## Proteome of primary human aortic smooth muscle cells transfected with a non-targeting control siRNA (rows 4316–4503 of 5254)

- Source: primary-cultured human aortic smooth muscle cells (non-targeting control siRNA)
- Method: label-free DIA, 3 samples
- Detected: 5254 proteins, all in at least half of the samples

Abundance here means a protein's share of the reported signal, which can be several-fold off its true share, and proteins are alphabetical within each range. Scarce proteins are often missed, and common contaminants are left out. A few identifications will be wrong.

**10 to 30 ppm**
Symbol	Name
AATF	Protein AATF
ABCC4	ATP-binding cassette sub-family C member 4
ABCD1	ATP-binding cassette sub-family D member 1
ABHD16A	Phosphatidylserine lipase ABHD16A
ADNP	Activity-dependent neuroprotector homeobox protein
AGFG2	Arf-GAP domain and FG repeat-containing protein 2
AGPAT3	1-acyl-sn-glycerol-3-phosphate acyltransferase gamma
ANKS1A	Ankyrin repeat and SAM domain-containing protein 1A
APLP2	Amyloid beta precursor like protein 2
ARFGEF2	Brefeldin A-inhibited guanine nucleotide-exchange protein 2
ARFRP1	ADP-ribosylation factor-related protein 1
ARHGAP31	Rho GTPase-activating protein 31
ARHGAP5	Rho GTPase-activating protein 5
ARIH2	E3 ubiquitin-protein ligase ARIH2
ARMCX2	Armadillo repeat-containing X-linked protein 2
ATAD3B	ATPase family AAA domain-containing protein 3B
ATG5	Autophagy protein 5
ATN1	Atrophin-1
ATP11C	Phospholipid-transporting ATPase IG
BAG5	BAG family molecular chaperone regulator 5
BRAP	BRCA1-associated protein
BRD8	Bromodomain-containing protein 8
C15orf40	UPF0235 protein C15orf40
C2CD5	C2 domain-containing protein 5
CAMK1D	Calcium/calmodulin-dependent protein kinase type 1D
CBLL1	E3 ubiquitin-protein ligase Hakai
CD109	CD109 antigen
CDC40	Pre-mRNA-processing factor 17
CDK7	Cyclin-dependent kinase 7
CHCHD7	Coiled-coil-helix-coiled-coil-helix domain-containing protein 7
CHUK	Inhibitor of nuclear factor kappa-B kinase subunit alpha
CMC4	Cx9C motif-containing protein 4
CMTR1	Cap-specific mRNA (nucleoside-2'-O-)-methyltransferase 1
CNOT4	CCR4-NOT transcription complex subunit 4
CNOT7	CCR4-NOT transcription complex subunit 7
COG4	Conserved oligomeric Golgi complex subunit 4
COL14A1	Collagen alpha-1(XIV) chain
COL2A1	Collagen alpha-1(II) chain
COMMD7	COMM domain-containing protein 7
CPSF2	Cleavage and polyadenylation specificity factor subunit 2
CWF19L1	CWF19-like protein 1
CYLD	Ubiquitin carboxyl-terminal hydrolase CYLD
DCAF7	DDB1- and CUL4-associated factor 7
DCN	Decorin
DCXR	L-xylulose reductase
DDHD2	Triacylglycerol hydrolase DDHD2
DEGS1	Sphingolipid delta(4)-desaturase DES1
DUSP12	Dual specificity protein phosphatase 12
DUSP23	Dual specificity protein phosphatase 23
EFR3A	Protein EFR3 homolog A
ELF1	ETS-related transcription factor Elf-1
EMC8	ER membrane protein complex subunit 8
ERC2	ERC protein 2
ERF	ETS domain-containing transcription factor ERF
FARP1	FERM, ARHGEF and pleckstrin domain-containing protein 1
FRYL	Protein furry homolog-like
GCOM2	Putative GRINL1B complex locus protein 2
GET4	Golgi to ER traffic protein 4 homolog
GGPS1	Geranylgeranyl pyrophosphate synthase
GK3	Glycerol kinase 3
GPX7	Glutathione peroxidase 7
GRK3	G protein-coupled receptor kinase 3
GRK5	G protein-coupled receptor kinase 5
GRK6	G protein-coupled receptor kinase 6
GSTZ1	Maleylacetoacetate isomerase
GTF2F2	General transcription factor IIF subunit 2
HEXIM1	Protein HEXIM1
HIRA	Protein HIRA
HLA-A	HLA class I histocompatibility antigen, A alpha chain
HSF1	Heat shock factor protein 1
IFT20	Intraflagellar transport protein 20 homolog
INTS4	Integrator complex subunit 4
IQSEC1	IQ motif and SEC7 domain-containing protein 1
IRAK1	Interleukin-1 receptor-associated kinase 1
ITGA9	Integrin alpha-9
ITPA	Inosine triphosphate pyrophosphatase
ITPR3	Inositol 1,4,5-trisphosphate-gated calcium channel ITPR3
KCTD18	BTB/POZ domain-containing protein KCTD18
KTI12	Protein KTI12 homolog
L3MBTL3	Lethal(3)malignant brain tumor-like protein 3
LIG3	DNA ligase 3
LMF2	Lipase maturation factor 2
LPAR1	Lysophosphatidic acid receptor 1
LRWD1	Leucine-rich repeat and WD repeat-containing protein 1
LUC7L3	Luc7-like protein 3
LYN	Tyrosine-protein kinase Lyn
MBIP	MAP3K12-binding inhibitory protein 1
MDN1	Midasin
METTL1	tRNA (guanine-N(7)-)-methyltransferase
MIB1	E3 ubiquitin-protein ligase MIB1
MICU1	Calcium uptake protein 1, mitochondrial
MOSPD2	Motile sperm domain-containing protein 2
MPC2	Mitochondrial pyruvate carrier 2
MRPL57	Large ribosomal subunit protein mL63
MTCH1	Mitochondrial carrier homolog 1
MTOR	Serine/threonine-protein kinase mTOR
MTSS2	Protein MTSS 2
MYO1D	Unconventional myosin-Id
N4BP1	NEDD4-binding protein 1
NATD1	Protein NATD1
NDUFAF4	NADH dehydrogenase [ubiquinone] 1 alpha subcomplex assembly factor 4
NDUFS6	NADH dehydrogenase [ubiquinone] iron-sulfur protein 6, mitochondrial
NKIRAS2	NF-kappa-B inhibitor-interacting Ras-like protein 2
NKTR	NK-tumor recognition protein
NOP9	Nucleolar protein 9
NPR2	Atrial natriuretic peptide receptor 2
NR1I3	Nuclear receptor subfamily 1 group I member 3
NT5DC1	5'-nucleotidase domain-containing protein 1
PCDHB16	Protocadherin beta-16
PDP1	[Pyruvate dehydrogenase [acetyl-transferring]]-phosphatase 1, mitochondrial
PDPK1	3-phosphoinositide-dependent protein kinase 1
PDS5B	Sister chromatid cohesion protein PDS5 homolog B
PDZD8	PDZ domain-containing protein 8
PGK2	Phosphoglycerate kinase 2
PHIP	PH-interacting protein
PHLDA2	Pleckstrin homology-like domain family A member 2
PIH1D1	PIH1 domain-containing protein 1
PIK3R1	Phosphatidylinositol 3-kinase regulatory subunit alpha
PITHD1	PITH domain-containing protein 1
PLCB1	1-phosphatidylinositol 4,5-bisphosphate phosphodiesterase beta-1
PLEKHA5	Pleckstrin homology domain-containing family A member 5
PLSCR3	Phospholipid scramblase 3
PNISR	Arginine/serine-rich protein PNISR
PPP2R5B	Serine/threonine-protein phosphatase 2A 56 kDa regulatory subunit beta isoform
PPP3CC	Serine/threonine-protein phosphatase 2B catalytic subunit gamma isoform
PREPL	Prolyl endopeptidase-like
PRKD1	Serine/threonine-protein kinase D1
PRPSAP2	Phosphoribosyl pyrophosphate synthase-associated protein 2
PUM2	Pumilio homolog 2
PYCR3	Pyrroline-5-carboxylate reductase 3
PYHIN1	Pyrin and HIN domain-containing protein 1
QTRT2	Queuine tRNA-ribosyltransferase accessory subunit 2
RAB6C	Ras-related protein Rab-6C
RAP2A	Ras-related protein Rap-2a
RBM27	RNA-binding protein 27
RCCD1	RCC1 domain-containing protein 1
RECK	Reversion-inducing cysteine-rich protein with Kazal motifs
RNF20	E3 ubiquitin-protein ligase BRE1A
RPL26L1	Ribosomal protein uL24-like
RPS6KA4	Ribosomal protein S6 kinase alpha-4
RPS6KA5	Ribosomal protein S6 kinase alpha-5
RRM2B	Ribonucleoside-diphosphate reductase subunit M2 B
SCYL2	SCY1-like protein 2
SELENOO	Protein adenylyltransferase SelO, mitochondrial
SGPL1	Sphingosine-1-phosphate lyase 1
SH3BP4	SH3 domain-binding protein 4
SH3BP5L	SH3 domain-binding protein 5-like
SIRPB1	Signal-regulatory protein beta-1 isoform 3
SLC25A13	Electrogenic aspartate/glutamate antiporter SLC25A13, mitochondrial
SLC35B3	Adenosine 3'-phospho 5'-phosphosulfate transporter 2
SMARCA5	SWI/SNF-related matrix-associated actin-dependent regulator of chromatin subfamily A member 5
SMG8	Nonsense-mediated mRNA decay factor SMG8
SMPD1	Sphingomyelin phosphodiesterase
SMPD4	Sphingomyelin phosphodiesterase 4
SOWAHC	Ankyrin repeat domain-containing protein SOWAHC
SPATA20	Spermatogenesis-associated protein 20
STK25	Serine/threonine-protein kinase 25
STK38L	Serine/threonine-protein kinase 38-like
SYT11	Synaptotagmin-11
TBC1D23	TBC1 domain family member 23
TDRD3	Tudor domain-containing protein 3
TDRD7	Tudor domain-containing protein 7
TERF2	Telomeric repeat-binding factor 2
THOC7	THO complex subunit 7
TIMM10B	Mitochondrial import inner membrane translocase subunit Tim10 B
TLCD3A	TLC domain-containing protein 3A
TLE3	Transducin-like enhancer protein 3
TMED8	Protein TMED8
TMEM65	Transmembrane protein 65
TMEM87A	Transmembrane protein 87A
TMLHE	Trimethyllysine dioxygenase, mitochondrial
TNS3	Tensin-3
TPRG1L	Tumor protein p63-regulated gene 1-like protein
TRAPPC8	Trafficking protein particle complex subunit 8
TRIM4	E3 ubiquitin-protein ligase TRIM4
TTC19	Tetratricopeptide repeat protein 19, mitochondrial
TTC38	Tetratricopeptide repeat protein 38
TXNL4B	Thioredoxin-like protein 4B
UBE2G2	Ubiquitin-conjugating enzyme E2 G2
UBR5	E3 ubiquitin-protein ligase UBR5
UPF3B	Regulator of nonsense transcripts 3B
VPS11	Vacuolar protein sorting-associated protein 11 homolog
WDCP	WD repeat and coiled-coil-containing protein
WDR45B	WD repeat domain phosphoinositide-interacting protein 3
WDR74	WD repeat-containing protein 74
YTHDC1	YTH domain-containing protein 1
ZCCHC3	Zinc finger CCHC domain-containing protein 3
ZFP36L1	mRNA decay activator protein ZFP36L1